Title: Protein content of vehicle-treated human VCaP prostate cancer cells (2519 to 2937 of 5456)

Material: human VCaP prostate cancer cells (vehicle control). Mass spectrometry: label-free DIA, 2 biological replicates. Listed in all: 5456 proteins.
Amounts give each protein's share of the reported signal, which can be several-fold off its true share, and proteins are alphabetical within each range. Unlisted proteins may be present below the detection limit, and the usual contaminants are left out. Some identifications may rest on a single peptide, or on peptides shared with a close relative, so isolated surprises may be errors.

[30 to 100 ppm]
Alpha- and gamma-adaptin-binding protein p34 (AAGAB); Protein AAR2 homolog (AAR2); Iron-sulfur clusters transporter ABCB7, mitochondrial (ABCB7); ATP-binding cassette sub-family C member 4 (ABCC4); ATP-binding cassette sub-family F member 2 (ABCF2); Lysophosphatidylserine lipase ABHD12 (ABHD12); Isobutyryl-CoA dehydrogenase, mitochondrial (ACAD8); Acyl-CoA-binding domain-containing protein 5 (ACBD5); Acyl-coenzyme A thioesterase 9, mitochondrial (ACOT9); Disintegrin and metalloproteinase domain-containing protein 10 (ADAM10); Disintegrin and metalloproteinase domain-containing protein 9 (ADAM9); Beta-adducin (ADD2); Adenosine kinase (ADK); Protein argonaute-3 (AGO3/AGO1/AGO2); Alkyldihydroxyacetonephosphate synthase, peroxisomal (AGPS); Protein ELYS (AHCTF1); Allograft inflammatory factor 1-like (AIF1L); Adenylate kinase isoenzyme 6 (AK6); A-kinase anchor protein 1, mitochondrial (AKAP1); A-kinase anchor protein 8 (AKAP8).
Chitobiosyldiphosphodolichol beta-mannosyltransferase (ALG1); Alpha-methylacyl-CoA racemase (AMACR); AMP deaminase 2 (AMPD2); Rabankyrin-5 (ANKFY1); Ankyrin repeat domain-containing protein 10 (ANKRD10); Ankyrin repeat domain-containing protein 22 (ANKRD22); AP-3 complex subunit beta-2 (AP3B2/AP3B1); Amyloid-beta precursor protein (APP); ADP-ribosylation factor GTPase-activating protein 3 (ARFGAP3); Rho GTPase-activating protein 12 (ARHGAP12); AT-rich interactive domain-containing protein 2 (ARID2); Damage-control phosphatase ARMT1 (ARMT1); Argininosuccinate lyase (ASL); Isoaspartyl peptidase/L-asparaginase (ASRGL1); Autophagy protein 5 (ATG5); Endoplasmic reticulum transmembrane helix translocase (ATP13A1); Sarcoplasmic/endoplasmic reticulum calcium ATPase 3 (ATP2A3); V-type proton ATPase subunit C 1 (ATP6V1C1); V-type proton ATPase subunit D (ATP6V1D); Beta-2-microglobulin (B2M).
BAR/IMD domain-containing adapter protein 2-like 1 (BAIAP2L1); Bcl-2-like protein 13 (BCL2L13); Mitochondrial chaperone BCS1 (BCS1L); Bromodomain-containing protein 8 (BRD8); Splicing factor C9orf78 (C9orf78); Carbonic anhydrase 12 (CA12); Calpain-5 (CAPN5); Peripheral plasma membrane protein CASK (CASK); Caspase-3 (CASP3); Caspase-7 (CASP7); CD151 antigen (CD151); CD2 antigen cytoplasmic tail-binding protein 2 (CD2BP2); Serine/threonine-protein kinase MRCK beta (CDC42BPB); Cyclin-dependent kinase 19 (CDK19); Cyclin-dependent kinase 5 (CDK5); CDK5 regulatory subunit-associated protein 3 (CDK5RAP3); CUGBP Elav-like family member 1 (CELF1); Cofilin-2 (CFL2); Chromodomain-helicase-DNA-binding protein 3 (CHD3/CHD5); Chromodomain-helicase-DNA-binding protein 6 (CHD6/CHD8/CHD7/…).
Choline dehydrogenase, mitochondrial (CHDH); Charged multivesicular body protein 2b (CHMP2B); Charged multivesicular body protein 4c (CHMP4C); Cyclin-dependent kinases regulatory subunit 1 (CKS1B); Chloride channel CLIC-like protein 1 (CLCC1); Lipid scramblase CLPTM1L (CLPTM1L); N-acylneuraminate cytidylyltransferase (CMAS); CCR4-NOT transcription complex subunit 2 (CNOT2); CCR4-NOT transcription complex subunit 9 (CNOT9); Protein canopy homolog 3 (CNPY3); Cytochrome c oxidase assembly factor 1 homolog (COA1); Cytochrome c oxidase assembly factor 6 homolog (COA6); Conserved oligomeric Golgi complex subunit 2 (COG2); Conserved oligomeric Golgi complex subunit 3 (COG3); Conserved oligomeric Golgi complex subunit 4 (COG4); Coatomer subunit gamma-2 (COPG2); NADPH-dependent 3-demethoxyubiquinone 3-hydroxylase, mitochondrial (COQ7); Atypical kinase COQ8B, mitochondrial (COQ8B); Cleavage and polyadenylation specificity factor subunit 2 (CPSF2); Cleavage and polyadenylation specificity factor subunit 4 (CPSF4).
Crooked neck-like protein 1 (CRNKL1); Peroxisomal carnitine O-octanoyltransferase (CROT); CREB-regulated transcription coactivator 1 (CRTC1); Cullin-2 (CUL2); CWF19-like protein 2 (CWF19L2); NADH-cytochrome b5 reductase 1 (CYB5R1); Cytoplasmic FMR1-interacting protein 2 (CYFIP2); CYFIP-related Rac1 interactor A (CYRIA/CYRIB); Cytohesin-4 (CYTH4/CYTH2/CYTH1/…); Dephospho-CoA kinase domain-containing protein (DCAKD); ATP-dependent RNA helicase DDX19B (DDX19B/DDX19A); Probable ATP-dependent RNA helicase DDX20 (DDX20); Probable ATP-dependent RNA helicase DDX56 (DDX56); DNA fragmentation factor subunit alpha (DFFA); Deoxyhypusine synthase (DHPS); 2-oxoadipate dehydrogenase complex component E1 (DHTKD1); DnaJ homolog subfamily C member 13 (DNAJC13); DnaJ homolog subfamily C member 7 (DNAJC7); Deoxynucleotidyltransferase terminal-interacting protein 2 (DNTTIP2); Desmoglein-2 (DSG2).
Dynein light chain roadblock-type 2 (DYNLRB2/DYNLRB1); Enhancer of mRNA-decapping protein 3 (EDC3); Early endosome antigen 1 (EEA1); Eukaryotic translation elongation factor 1 epsilon-1 (EEF1E1); Elongation factor-like GTPase 1 (EFL1); Elongin-A (ELOA); Elongator complex protein 1 (ELP1); Nucleoside diphosphate phosphatase ENTPD5 (ENTPD5); Bifunctional epoxide hydrolase 2 (EPHX2); Epidermal growth factor receptor substrate 15-like 1 (EPS15L1); Endoplasmic reticulum aminopeptidase 1 (ERAP1); Endoplasmic reticulum-Golgi intermediate compartment protein 2 (ERGIC2); Endoplasmic reticulum lectin 1 (ERLEC1); Persulfide dioxygenase ETHE1, mitochondrial (ETHE1); Ethanolamine kinase 1 (ETNK1); Exocyst complex component 7 (EXOC7); Exosome complex component RRP4 (EXOSC2); Exosome complex component RRP46 (EXOSC5); Exosome complex component RRP42 (EXOSC7); FAS-associated factor 1 (FAF1).
Protein FAM107B (FAM107B); Protein FAM114A2 (FAM114A2); Protein FAM210B, mitochondrial (FAM210B); Protein FAM91A1 (FAM91A1); Peptidyl-prolyl cis-trans isomerase FKBP11 (FKBP11); Fructosamine-3-kinase (FN3K); Ketosamine-3-kinase (FN3KRP); Forkhead box protein K2 (FOXK2); FAD-dependent oxidoreductase domain-containing protein 1 (FOXRED1); FAD-dependent oxidoreductase domain-containing protein 2 (FOXRED2); RNA-binding protein FXR1 (FXR1); UAP56-interacting factor (FYTTD1); Glucose-6-phosphatase 3 (G6PC3); GA-binding protein alpha chain (GABPA); Polypeptide N-acetylgalactosaminyltransferase 2 (GALNT2); H/ACA ribonucleoprotein complex subunit 1 (GAR1); Transcriptional repressor p66-alpha (GATAD2A); Guanine deaminase (GDA); Gem-associated protein 4 (GEMIN4); Glutathione hydrolase 1 proenzyme (GGT1/GGTLC3/GGT3P/…).
PDZ domain-containing protein GIPC1 (GIPC1); Glutaredoxin-related protein 5, mitochondrial (GLRX5); GMP reductase 1 (GMPR/GMPR2); GMP reductase 2 (GMPR2); Guanine nucleotide-binding protein G(i) subunit alpha-2 (GNAI2/GNAI1); Guanine nucleotide-binding protein G(q) subunit alpha (GNAQ); Golgi reassembly-stacking protein 2 (GORASP2); Grainyhead-like protein 2 homolog (GRHL2); Glutamate-rich WD repeat-containing protein 1 (GRWD1); Glycogen synthase kinase-3 beta (GSK3B/GSK3A); General transcription factor 3C polypeptide 2 (GTF3C2); General transcription factor 3C polypeptide 5 (GTF3C5); GTP-binding protein 10 (GTPBP10); Hydroxyacylglutathione hydrolase, mitochondrial (HAGH); Guanosine-3',5'-bis(diphosphate) 3'-pyrophosphohydrolase MESH1 (HDDC3); Hepatoma-derived growth factor-related protein 2 (HDGFL2); Haloacid dehalogenase-like hydrolase domain-containing protein 3 (HDHD3); Probable E3 ubiquitin-protein ligase HERC4 (HERC4); Protein HEXIM1 (HEXIM1); Protein HID1 (HID1).
Helicase-like transcription factor (HLTF); Protein Hook homolog 1 (HOOK1); Homeobox protein Hox-B13 (HOXB13); Estradiol 17-beta-dehydrogenase 11 (HSD17B11); Heat shock 70 kDa protein 13 (HSPA13); E3 ubiquitin-protein ligase HUWE1 (HUWE1); Cation-independent mannose-6-phosphate receptor (IGF2R); Scaffold protein ILK (ILK); Integrator complex subunit 3 (INTS3); Interferon regulatory factor 2-binding protein 1 (IRF2BP1); Iron-sulfur cluster assembly enzyme ISCU (ISCU); Integrin alpha-6 (ITGA6); Lysine-specific demethylase 2A (KDM2A); 3-ketodihydrosphingosine reductase (KDSR); Sickle tail protein homolog (KIAA1217); Kinesin-like protein KIF13B (KIF13B); Kinesin-like protein KIF2A (KIF2A/KIF2C); Kinesin heavy chain isoform 5C (KIF5C); Kinesin-like protein KIFC1 (KIFC1); LINE-1 retrotransposable element ORF1 protein (L1RE1).
Endoribonuclease LACTB2 (LACTB2); EKC/KEOPS complex subunit LAGE3 (LAGE3); Laminin subunit gamma-1 (LAMC1); LanC-like protein 2 (LANCL2); La-related protein 4B (LARP4B); Leucine--tRNA ligase, mitochondrial (LARS2); Lysocardiolipin acyltransferase 1 (LCLAT1); Lymphoid enhancer-binding factor 1 (LEF1); Inner nuclear membrane protein Man1 (LEMD3); LIM domain-containing protein 1 (LIMD1); Protein lin-7 homolog C (LIN7C); Alpha-2-macroglobulin receptor-associated protein (LRPAP1); U6 snRNA-associated Sm-like protein LSm2 (LSM2); Lysosomal alpha-mannosidase (MAN2B1); Mitogen-activated protein kinase 13 (MAPK13); Microtubule-associated protein RP/EB family member 3 (MAPRE3); Microtubule-associated protein tau (MAPT); Methylmalonyl-CoA epimerase, mitochondrial (MCEE); Mediator of RNA polymerase II transcription subunit 24 (MED24); Protein MEMO1 (MEMO1).
Methionine aminopeptidase 1 (METAP1); RNA N(6)-adenosine-methyltransferase METTL16 (METTL16); Major facilitator superfamily domain-containing protein 10 (MFSD10); Mitochondrial genome maintenance exonuclease 1 (MGME1); Myeloid leukemia factor 2 (MLF2); U3 small nucleolar ribonucleoprotein protein MPP10 (MPHOSPH10); Myelin protein zero-like protein 1 (MPZL1); MRG/MORF4L-binding protein (MRGBP); Methylthioribose-1-phosphate isomerase (MRI1); Large ribosomal subunit protein uL10m (MRPL10); Large ribosomal subunit protein uL18m (MRPL18); Large ribosomal subunit protein uL3m (MRPL3); Large ribosomal subunit protein uL30m (MRPL30); Large ribosomal subunit protein mL46 (MRPL46); Small ribosomal subunit protein uS11m (MRPS11); Small ribosomal subunit protein mS22 (MRPS22); Small ribosomal subunit protein mS25 (MRPS25); Small ribosomal subunit protein mS34 (MRPS34); NADH-ubiquinone oxidoreductase chain 4 (MT-ND4); Exosome RNA helicase MTR4 (MTREX).
Metaxin-1 (MTX1); Myeloid-associated differentiation marker (MYADM); Unconventional myosin-Id (MYO1D); N-alpha-acetyltransferase 50 (NAA50); N-acylethanolamine-hydrolyzing acid amidase (NAAA); N-acetyl-D-glucosamine kinase (NAGK); Asparaginyl-tRNA synthetase (NARS2); Neurocalcin-delta (NCALD/HPCA/HPCAL1); NADH dehydrogenase [ubiquinone] 1 alpha subcomplex subunit 3 (NDUFA3); NADH dehydrogenase [ubiquinone] 1 alpha subcomplex assembly factor 2 (NDUFAF2); NADH dehydrogenase [ubiquinone] 1 alpha subcomplex assembly factor 3 (NDUFAF3); E3 ubiquitin-protein ligase NEDD4-like (NEDD4L); Serine/threonine-protein kinase Nek9 (NEK9); Negative elongation factor A (NELFA); Negative elongation factor C/D (NELFCD); Nuclear factor 1 A-type (NFIA); NF-kappa-B inhibitor alpha (NFKBIA); Nuclear transcription factor Y subunit beta (NFYB); Nuclear transcription factor Y subunit gamma (NFYC); MKI67 FHA domain-interacting nucleolar phosphoprotein (NIFK).
Nischarin (NISCH); Homeobox protein Nkx-3.1 (NKX3-1); Notchless protein homolog 1 (NLE1); Nucleoside diphosphate kinase 3 (NME3); Glycylpeptide N-tetradecanoyltransferase 1 (NMT1); Nucleolar complex protein 2 homolog (NOC2L); Neurogenic locus notch homolog protein 2 (NOTCH2); COUP transcription factor 2 (NR2F2/NR2F1); Nuclear receptor-binding protein (NRBP1); Nardilysin (NRDC); Nurim (NRM); 5'-nucleotidase domain-containing protein 2 (NT5DC2); Tudor-interacting repair regulator protein (NUDT16L1); Bis(5'-nucleosyl)-tetraphosphatase [asymmetrical] (NUDT2); Diphosphoinositol polyphosphate phosphohydrolase NUDT4B (NUDT4B/NUDT4); Nuclear pore complex protein Nup107 (NUP107); Nucleoporin NUP188 (NUP188); Nucleoporin Nup37 (NUP37); 2'-5'-oligoadenylate synthase 3 (OAS3); UDP-N-acetylglucosamine--peptide N-acetylglucosaminyltransferase 110 kDa subunit (OGT).
Oxysterol-binding protein 2 (OSBP2); tRNA N6-adenosine threonylcarbamoyltransferase (OSGEP); tRNA N6-adenosine threonylcarbamoyltransferase, mitochondrial (OSGEPL1); Esterase OVCA2 (OVCA2); P2X purinoceptor 4 (P2RX4); Protein kinase C and casein kinase substrate in neurons protein 1 (PACSIN1); RNA polymerase II-associated factor 1 homolog (PAF1); Lymphokine-activated killer T-cell-originated protein kinase (PBK); Propionyl-CoA carboxylase alpha chain, mitochondrial (PCCA); Pre-mRNA cleavage complex 2 protein Pcf11 (PCF11); PCNA-associated factor (PCLAF); Choline-phosphate cytidylyltransferase A (PCYT1A/PCYT1B); Programmed cell death protein 2-like (PDCD2L); Myomegalin (PDE4DIP); Chronophin (PDXP); Phosphoribosylformylglycinamidine synthase (PFAS); Prefoldin subunit 1 (PFDN1); PHD finger-like domain-containing protein 5A (PHF5A); Peptidyl-prolyl cis-trans isomerase NIMA-interacting 1 (PIN1); PITH domain-containing protein 1 (PITHD1).
Serine/threonine-protein kinase N1 (PKN1); Platelet-activating factor acetylhydrolase (PLA2G7); Plasminogen receptor (KT) (PLGRKT); Plexin-B2 (PLXNB2); Protein PML (PML); Pyridoxine-5'-phosphate oxidase (PNPO); DNA polymerase beta (POLB); DNA-directed RNA polymerase I subunit RPA49 (POLR1E); DNA-directed RNA polymerases I, II, and III subunit RPABC2 (POLR2F); DNA-directed RNA polymerases I, II, and III subunit RPABC5 (POLR2L); Proteasome maturation protein (POMP); Ribonucleases P/MRP protein subunit POP1 (POP1); Protein phosphatase 1B (PPM1B); Serine/threonine-protein phosphatase 4 catalytic subunit (PPP4C); DNA primase small subunit (PRIM1); cAMP-dependent protein kinase catalytic subunit beta (PRKACB); 5'-AMP-activated protein kinase subunit gamma-1 (PRKAG1); 26S proteasome non-ATPase regulatory subunit 10 (PSMD10); 26S proteasome non-ATPase regulatory subunit 5 (PSMD5); Small ribosomal subunit protein mS39 (PTCD3).
Focal adhesion kinase 1 (PTK2); Inactive tyrosine-protein kinase 7 (PTK7); Tyrosine-protein phosphatase non-receptor type 1 (PTPN1); Receptor-type tyrosine-protein phosphatase delta (PTPRD/PTPRF/PTPRS); Peptidyl-tRNA hydrolase 2, mitochondrial (PTRH2); Ras-related protein Rab-39B (RAB39B); Ras-related protein Rab-3A (RAB3A); Prenylated Rab acceptor protein 1 (RABAC1); Geranylgeranyl transferase type-2 subunit beta (RABGGTB); E3 ubiquitin-protein ligase RBBP6 (RBBP6); RNA-binding protein 15 (RBM15); Pre-mRNA-splicing factor RBM22 (RBM22); RNA-binding protein 33 (RBM33); RNA-binding protein 5 (RBM5); Replication factor C subunit 2 (RFC2); Replication factor C subunit 5 (RFC5); Rho-related GTP-binding protein RhoQ (RHOQ/RAC2/RHOJ/…); Mitochondrial Rho GTPase 1 (RHOT1); Rhophilin-2 (RHPN2); Chaperone Ric-8B (RIC8B/RIC8A).
Telomere-associated protein RIF1 (RIF1); E3 ubiquitin-protein ligase RING2 (RNF2/RING1); Ribonuclease P protein subunit p14 (RPP14); Regulation of nuclear pre-mRNA domain-containing protein 2 (RPRD2); Ras-related GTP-binding protein D (RRAGD/RRAGC); RRP12-like protein (RRP12); Retrotransposon Gag-like protein 8C (RTL8C/RTL8B); Retinoic acid receptor RXR-beta (RXRB); Scaffold attachment factor B1 (SAFB); Scaffold attachment factor B2 (SAFB2/SAFB); Deoxynucleoside triphosphate triphosphohydrolase SAMHD1 (SAMHD1); Histone deacetylase complex subunit SAP130 (SAP130); Serine--tRNA ligase, mitochondrial (SARS2); Splicing factor, arginine/serine-rich 19 (SCAF1); SR-related and CTD-associated factor 8 (SCAF8); Secretory carrier-associated membrane protein 4 (SCAMP4); Stearoyl-CoA desaturase (SCD); Selenocysteine lyase (SCLY); SCY1-like protein 2 (SCYL2); Stromal cell-derived factor 2 (SDF2).
Protein transport protein Sec23A (SEC23A); Protein sel-1 homolog 1 (SEL1L); Splicing factor 3B subunit 5 (SF3B5); SH2 domain-containing protein 4A (SH2D4A); Superkiller complex protein 8 (SKIC8); Reduced folate transporter (SLC19A1); Solute carrier family 35 member F6 (SLC35F6); Choline transporter-like protein 2 (SLC44A2); Solute carrier family 45 member 3 (SLC45A3); Sodium bicarbonate cotransporter 3 (SLC4A7); STE20-like serine/threonine-protein kinase (SLK); Mothers against decapentaplegic homolog 1 (SMAD1/SMAD5); Stromal membrane-associated protein 1 (SMAP1); Stromal membrane-associated protein 2 (SMAP2); SWI/SNF-related matrix-associated actin-dependent regulator of chromatin subfamily D member 1 (SMARCD1); Spermatogenesis-associated protein 20 (SPATA20); Signal peptidase complex subunit 1 (SPCS1); Signal transducing adapter molecule 2 (STAM2); Signal transducer and activator of transcription 6 (STAT6); STEAP1 protein (STEAP1).
Stromal interaction molecule 1 (STIM1); Striatin-4 (STRN4); Syntaxin-17 (STX17); SUN domain-containing protein 1 (SUN1); Transforming acidic coiled-coil-containing protein 1 (TACC1); Transgelin-2 (TAGLN2); Tubulin-specific chaperone C (TBCC); FAST kinase domain-containing protein 4 (TBRG4); Trans-Golgi network integral membrane protein 2 (TGOLN2); Mitochondrial import inner membrane translocase subunit Tim10 (TIMM10); Transmembrane 9 superfamily member 1 (TM9SF1); Transmembrane protein 106B (TMEM106B); Complex I assembly factor TMEM126B, mitochondrial (TMEM126B); Putative divalent cation/proton antiporter TMEM165 (TMEM165); Cell cycle control protein 50A (TMEM30A); DGAT1/2-independent enzyme synthesizing storage lipids (TMEM68); Thioredoxin-related transmembrane protein 4 (TMX4); DNA topoisomerase 2-beta (TOP2B/TOP2A); Torsin-1A (TOR1A); Torsin-1B (TOR1B).
Cellular tumor antigen p53 (TP53); Trafficking protein particle complex subunit 11 (TRAPPC11); Trafficking protein particle complex subunit 2-like protein (TRAPPC2L); E3 ubiquitin/ISG15 ligase TRIM25 (TRIM25); Translin-associated protein X (TSNAX); Tetraspanin-8 (TSPAN8); Tetratricopeptide repeat protein 1 (TTC1); Tetratricopeptide repeat protein 38 (TTC38); Tubulin beta-6 chain (TUBB6/TUBB3); Ubiquitin-conjugating enzyme E2 D1 (UBE2D1/UBE2D4); Ubiquitin-conjugating enzyme E2 S (UBE2S); Ubiquitin-protein ligase E3C (UBE3C); Ubiquitin conjugation factor E4 A (UBE4A); E3 ubiquitin-protein ligase UBR4 (UBR4); E3 ubiquitin-protein ligase UBR5 (UBR5); UBX domain-containing protein 7 (UBXN7); Serine/threonine-protein kinase ULK3 (ULK3); Uracil-DNA glycosylase (UNG); Ubiquinol-cytochrome c reductase complex assembly factor 1 (UQCC1); Ubiquitin carboxyl-terminal hydrolase 16 (USP16).
Ubiquitin carboxyl-terminal hydrolase 3 (USP3); Ubiquitin carboxyl-terminal hydrolase 47 (USP47); Ubiquitin carboxyl-terminal hydrolase 48 (USP48); Vesicle-associated membrane protein 7 (VAMP7); Vacuolar protein sorting-associated protein 26B (VPS26B); Vacuolar protein sorting-associated protein 28 homolog (VPS28); Vacuolar protein sorting-associated protein VTA1 homolog (VTA1); WASH complex subunit 2A (WASHC2A/WASHC2C); WD repeat-containing protein 26 (WDR26); WD repeat-containing protein 70 (WDR70); Protein Wiz (WIZ); Serine/threonine-protein kinase WNK1 (WNK1); Pre-mRNA-splicing regulator WTAP (WTAP); Pre-mRNA-splicing factor SYF1 (XAB2); Xaa-Pro aminopeptidase 1 (XPNPEP1); Protein YIPF6 (YIPF6); Abscission/NoCut checkpoint regulator (ZFYVE19); Zinc finger protein 24 (ZNF24); Protein ZNRD2 (ZNRD2).